LOC_Os11g38900, Os11g0602200 protein, Oryza sativa

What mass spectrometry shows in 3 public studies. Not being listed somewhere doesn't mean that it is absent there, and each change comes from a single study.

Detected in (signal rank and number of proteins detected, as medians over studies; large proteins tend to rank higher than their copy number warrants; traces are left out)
leaf (Oryza sativa with Magnaporthe oryzae) — rank 600 of 2300 (1 study)
leaf — rank 1200 of 4500 (2 studies, 770 to 1700)
shoot (Oryza sativa with Rhizoctonia solani) — rank 1300 of 4300 (1 study)
shoot — rank 1500 of 4300 (1 study)